Phosphoinositide 3-phosphatase (YMR1) in Saccharomyces cerevisiae

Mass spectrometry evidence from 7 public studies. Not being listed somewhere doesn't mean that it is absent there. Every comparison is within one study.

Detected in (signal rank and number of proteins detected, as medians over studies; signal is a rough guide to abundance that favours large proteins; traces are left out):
cultured cells	#2100 of 3900 (5 studies, 1200 to 2300)

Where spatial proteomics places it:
cytosol	yeast cells

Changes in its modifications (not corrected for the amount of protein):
S654 phosphorylation (P47147): Saccharomyces cerevisiae wild-type cells grown in synthetic dextrose complete medium | nitrogen starvation vs exponential growth, wild type | 1.7x lower (n=6)